Nckap1 (Nck-associated protein 1), Rattus norvegicus [P55161]

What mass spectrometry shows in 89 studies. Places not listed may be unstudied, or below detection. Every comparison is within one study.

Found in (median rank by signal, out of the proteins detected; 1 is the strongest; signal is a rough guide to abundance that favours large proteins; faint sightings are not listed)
  lateral septum — rank 100 of 3800 (1 study)
  medial prefrontal cortex — rank 130 of 4500 (1 study)
  neurointermediate lobe of pituitary — rank 290 of 7400 (2 studies, 240 to 340)
  neocortex — rank 240 of 3300 (1 study)
  medial amygdala — rank 300 of 4500 (1 study)
  hippocampus — rank 300 of 4000 (11 studies, middle half 200 to 320)
  frontal cortex — rank 410 of 5800 (2 studies, 240 to 580)
  nucleus accumbens — rank 480 of 5900 (2 studies, 230 to 730)
  cerebral cortex — rank 570 of 3900 (1 study)
  brain — rank 520 of 3000 (8 studies, middle half 270 to 850)
  PC12 cells — rank 490 of 2700 (2 studies, 340 to 640)
  cortical neurons — rank 620 of 3300 (2 studies, 560 to 680)
  INS-1 832/13 cells — rank 700 of 3200 (1 study)
  Sertoli cells — rank 870 of 4400 (1 study)
  prostate — rank 820 of 3900 (1 study)
  cerebellum molecular layer — rank 970 of 5100 (1 study)
  visual cortex — rank 600 of 1900 (1 study)
  oligodendrocyte precursor cells — rank 810 of 3400 (1 study)
  trigeminal ganglion — rank 980 of 4800 (1 study)
  heart ventricle — rank 690 of 2100 (1 study)
  glomerulus — rank 1200 of 6200 (1 study)
  lung — rank 1100 of 5100 (3 studies, 1100 to 1800)
  R28 cells — rank 1000 of 4200 (1 study)
  cardiomyocyte-neuron co-culture — rank 790 of 2500 (1 study)
  heart primordium — rank 1400 of 7200 (1 study)
  cardiomyocytes — rank 1100 of 4000 (3 studies, 880 to 2700)
  INS-1E cells — rank 1400 of 6300 (2 studies, 1100 to 1700)
  primitive heart tube — rank 1500 of 7100 (1 study)
  cardiac fibroblasts — rank 940 of 2800 (1 study)
  cochlea — rank 820 of 2000 (1 study)
  cerebellar white matter — rank 1400 of 4900 (1 study)
  biotube graft — rank 840 of 1600 (1 study)
  spinal cord — rank 1600 of 5500 (4 studies, 1000 to 3000)
  C6 cells — rank 790 of 1300 (1 study)
  INS-1 cells — rank 1500 of 5000 (1 study)
  kidney tubules — rank 1700 of 5900 (1 study)
  astrocytes — rank 1400 of 3700 (1 study)
  spinal dorsal horn — rank 950 of 1700 (1 study)
  cultured neuronal cells — rank 1900 of 6300 (1 study)
  heart left ventricle — rank 1400 of 3300 (2 studies, 1300 to 1400)
  RCS cells — rank 1500 of 3400 (1 study)
  kidney — rank 1900 of 5100 (5 studies, 1500 to 2700)
  ovary — rank 1400 of 2400 (1 study)
  liver — rank 1700 of 3800 (6 studies, 600 to 3100)
  bone marrow mesenchymal stromal cells — rank 2400 of 7300 (1 study)
  colon — rank 1200 of 1800 (1 study)
  right atrium — rank 2300 of 5700 (1 study)
  heart — rank 2100 of 4600 (5 studies, 760 to 2500)
  left atrium — rank 2300 of 5600 (1 study)
  submandibular gland — rank 2100 of 4700 (1 study)
  left ventricle — rank 2300 of 5400 (1 study)
  right ventricle — rank 2300 of 5300 (1 study)
  spermatocytes — rank 3000 of 4300 (1 study)

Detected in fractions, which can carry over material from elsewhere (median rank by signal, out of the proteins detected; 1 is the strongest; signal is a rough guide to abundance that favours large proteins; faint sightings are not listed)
  cultured neurons, membranes — rank 100 of 2300 (1 study)
  frontal cortex, synaptosomes — rank 250 of 6700 (1 study)
  hippocampus, synaptoneurosomes — rank 190 of 3800 (1 study)
  prefrontal cortex, synaptosomes — rank 150 of 1800 (1 study)
  brain, synaptic vesicles — rank 320 of 2300 (2 studies, 300 to 330)
  striatum, membranes — rank 330 of 2400 (1 study)
  prefrontal cortex, non-synaptic mitochondria — rank 250 of 960 (1 study)
  PC12 cells, culture medium — rank 470 of 1900 (1 study)
  INS-1E cells, cytoplasm — rank 980 of 6800 (1 study)
  cultured neuronal cells, culture medium — rank 820 of 2900 (1 study)
  L6 myoblasts, membranes — rank 1200 of 6200 (1 study)
  INS-1E cells, membranes — rank 2100 of 9300 (1 study)

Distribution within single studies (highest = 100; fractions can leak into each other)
  brain 100, lung 24, kidney 10, testis 5, down to spleen 5
  lung 100, skeletal muscle 89, kidney 77, testis 28
  fractions of INS-1E cells: cytoplasm 100, whole 43, membranes 29, nucleus 16

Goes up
  angiotumoroid (tumor cells plus microvascular fragments) vs tumor cell spheroid [angiotumoroids of primary rat breast tumor cells co-cultured with adipose-derived microvascular fragments in low-attachment culture vs spheroids of primary rat breast tumor cells grown in low-attachment culture]: 1.6× (n=4)
  Tbx18 transduction vs GFP transduction [neonatal rat ventricular myocytes in culture]: 1.4× (n=5)

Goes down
  3 days of differentiation vs undifferentiated myoblasts [membrane-enriched fraction of rat L6 myoblast cell line differentiated into myotubes]: 1.4× (n=3)
  7-day myotubes vs undifferentiated myoblasts [membrane-enriched fraction of rat L6 myoblast cell line differentiated into myotubes]: 1.8× (n=3)

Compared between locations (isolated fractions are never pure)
  brain vs liver [Rattus norvegicus]: quantified only in brain (n=3)
  cytoplasm vs total lysate [Rattus norvegicus INS-1E cells]: 1.8× higher (n=3)
  membrane fraction vs total lysate [Rattus norvegicus INS-1E cells]: 1.7× lower (n=3)
  nucleus vs total lysate [Rattus norvegicus INS-1E cells]: 2.7× lower (n=3)
  kidney vs lung [Rattus norvegicus]: 2.1× lower (n=8, technical repeats)
  liver vs brain [Rattus norvegicus]: 21× lower (n=8, technical repeats)
  testis vs kidney [Rattus norvegicus]: 2.6× lower (n=4)